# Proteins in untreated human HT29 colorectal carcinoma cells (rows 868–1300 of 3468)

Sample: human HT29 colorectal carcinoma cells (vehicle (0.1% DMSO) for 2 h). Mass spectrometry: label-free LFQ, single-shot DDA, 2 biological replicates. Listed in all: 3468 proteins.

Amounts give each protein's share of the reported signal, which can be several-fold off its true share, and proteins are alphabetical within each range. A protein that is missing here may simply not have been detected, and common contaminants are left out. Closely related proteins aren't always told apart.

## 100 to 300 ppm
ABCF1; ABCF2; ACAT2; ACO2; ACOT7; ACP1; ACSL3; ACTL6A; ADAR; ADI1; ADK; ADNP; ADSL; AIMP2; AKR1C3; AKR7A2; ANP32E; AP1G1; AP1M2; AP2A1; ARF4; ARFGEF1; ARHGAP1; ARHGAP18; ARPC3; ARPC4; ATOX1; ATP5F1D.
ATP5PF; BAG2; BCCIP; BCKDHA; BOP1; BPNT1; BZW1; CARS1; CAST; CBX5; CD2AP; CDC5L; CELF1; CHCHD2/CHCHD2P9; CHERP; CLINT1; CLNS1A; CMBL; CNPY2; COASY; COPE; COPS2; COPS3; COPS4; COPZ1; COX17; COX5B; CPNE3.
CPSF6; CRIP2; CRKL; CRYBG1; CSNK2B; CSTF1; CSTF2; CTNNB1; CTSB; CUL1; CYB5A; CYC1; CYFIP1; DBNL; DCPS; DCTN1; DCTN2; DDAH1; DDOST; DDX49; DIS3; DLAT; DLST; DNAJA2; DNAJB11; DNAJC7; DNAJC8; DNM2.
DSG2; DYNC1I2; DYNLRB1/DYNLRB2; EBNA1BP2; ECI1; EDC4; EEF1A2; EFHD2; EHD2; EIF1; EIF3G; ELAC2; ELOB; EMD; EPHA2; EPS8L1; ERO1A; ERP29; FAM98B; FARSA; FHL2; FTSJ3; FXR1; GEMIN5; GFUS; GLG1; GLOD4; GNAI2.
GNAI3; GNAS; GNAT3; GNL3; GNPNAT1; GORASP2; GOT1; GPD2; GPS1; GRSF1; GTPBP4; H2AC6/H2AC25/H2AC4/…; HK1; HK2; HLA-A; HM13; HMBS; HMGCS2; HPDL; HSDL2; HSPA4L; HSPB1; HSPBP1; HTATSF1; IDE; IDH3A; IDH3B; IGF2BP2.
IMPDH1; INF2; IPO4; IPO9; ITPA; KPNA1; KPNA4; LACTB2; LRBA; LRRC47; LYAR; LYPLA1; LYZ; MAGOHB; MANF; MAPK1; MARS1; MBNL1; MCCC2; MRPL13; MRTO4; MSH2; MSH6; MTREX; MYDGF; MYO18A; MYO1B; MYOF.
NFXL1; NLE1; NMT1; NOC2L; NPLOC4; NSF; NUFIP2; NUP155; NUP205; NUP62; NUP98; OPA1; OSBP; PABPN1; PDAP1; PDCD5; PDCD6; PDHA1; PDHB; PDXK; PEPD; PES1; PFDN5; PFDN6; PFKL; PGM1; PGM2; PHF5A.
PHF6; PITPNB; PITRM1; PLS1; PMM2; PMPCB; PNN; POF1B; POLR2B; POP1; PPA2; PPAT; PPIL1; PPP2R2A; PPP6R3; PRDX4; PREP; PRKAR2A; PRMT5; PRPF4; PRPF6; PRPS1; PRRC2C; PSMA2; PSMB3; PSMB4; PSMB6; PSMB7.
PSMD14; PTK2; PUS7; RAB2A; RAB5C; RAB6A; RAD50; RBM12; RBM47; RBM8A; RECQL; RHOG; RIF1; RNPS1; ROCK2; RPLP1; RPN2; RPS29; RPS6KA1; RRM2; RRP12; RTRAF; S100A13; S100A16; SAFB; SARS1; SARS2; SART3.
SDF4; SEC13; SEC23B; SF3B5; SGTA; SH3BGRL3; SLC16A1; SLC7A5; SMARCA5; SMARCC1; SMC2; SMU1; SNAP29; SNRPC; SNX1; SPATS2L; SPINT2; SQSTM1; SRM; SRP14; SRP68; SRP72; ST14; STAT3; STK26; STK39; SUCLG1; SUCLG2.
SUMO1/SUMO1P1; SUPT5H; SUPT6H; SYAP1; TARDBP; TBL3; TCERG1; TCOF1; TES; TFAM; THOP1; TMED10; TMED9; TMX1; TNS4; TPD52; TPP2; TRIP13; TRMT10C; TSFM; TSN; TST; TTLL12; TWF1; TWF2; TXLNA; TXNDC12; TXNDC17.
UBA6; UBTF; UCHL5; UFD1; UGGT1; UMPS; VAMP8; VAPA; VAT1; VBP1; VDAC3; WDR12; YES1; ZFR; ZNF326.

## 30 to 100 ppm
AARSD1; ACAA1; ACO1; ACSL4; AFG3L2; ALDH3A1; AP3B1; BAIAP2L1; BLMH; CCDC47; CCDC6; CEBPZ; CIAO1; CKS1B; CMPK1; CNOT1; COPS6; COX6B1; CSTB; CTBP1; DDX27; DDX47; DNPEP; DYNLL1; ENAH; ERP44.
FAM50A; FLII; GDI1; GFM1; GNPDA1; GSTK1; HEXB; IGF2BP3; IRF2BP2; IVD; LAMP1; LARP1; LETM1; LONP1; LRPAP1; MAT2B; MCMBP; MIX23; MRPL15; MRPL3; MTHFD1L; MTHFD2; MYCBP; MYG1; MYO1D; NAXE.
NCAPD2; NCBP1; NCKAP1; NDUFS1; NUDCD1; OGFR; PACSIN2; PAPSS2; PBDC1; PCLAF; PCMT1; PDCD10; PFDN1; PFDN4; PMPCA; PODXL; POLR2H; PPP1CB; PSMD10; PSMD5; PSMD8; PTPN11; PYCR3; RPA2; RPIA; RTN3.
SART1; SBDS; SHMT1; SHTN1; SLC25A11; SLC25A13; SMAP; SMCHD1; SNRPA; SNX2; SNX5; SPINT1; SPR; SRPK1; STOML2; TBCB; TIMM13; TM9SF3; TOMM22; TP53; TTC1; UBE2O; UBE2S; UBQLN1; UBXN1; UQCRB.
USP10; VPS26A; VPS29; WDR5; XPO5; YTHDF2.